SOAT1 (O-acyltransferase), Canis lupus [F1PUL0]

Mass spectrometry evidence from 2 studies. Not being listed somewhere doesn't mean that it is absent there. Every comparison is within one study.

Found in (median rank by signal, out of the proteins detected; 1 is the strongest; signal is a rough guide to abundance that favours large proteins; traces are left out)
- endothelial colony-forming cells	no. 4200 of 7200 (1 study)

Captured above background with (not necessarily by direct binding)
- claudin 14 pull-down vs GFP alone, in anti-GFP pull-downs from MDCK-C7 cells expressing tagged human claudins or GFP: 2.1x (n=4)
- claudin 15 pull-down vs GFP alone, in anti-GFP pull-downs from MDCK-C7 cells expressing tagged human claudins or GFP: 2.6x (n=4)
- claudin 9 pull-down vs GFP alone, in anti-GFP pull-downs from MDCK-C7 cells expressing tagged human claudins or GFP: 2x (n=4)